## Sodium/potassium-transporting ATPase subunit alpha-1 (ATP1A1), Oryctolagus cuniculus

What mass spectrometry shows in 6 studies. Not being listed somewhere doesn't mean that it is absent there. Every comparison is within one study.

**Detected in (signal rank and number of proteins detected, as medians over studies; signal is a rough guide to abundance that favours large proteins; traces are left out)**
• adipose-derived mesenchymal stem cells [#41 of 1800 (1 study)]
• heart left ventricle [#77 of 4300 (1 study)]
• liver [#350 of 800 (3 studies, 340 to 770)]
• liver (Oryctolagus cuniculus with Rabbit haemorrhagic disease virus) [#720 of 1200 (1 study)]

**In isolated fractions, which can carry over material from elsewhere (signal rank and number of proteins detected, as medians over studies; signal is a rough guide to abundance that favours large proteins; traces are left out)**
• sperm, membranes [#190 of 680 (1 study)]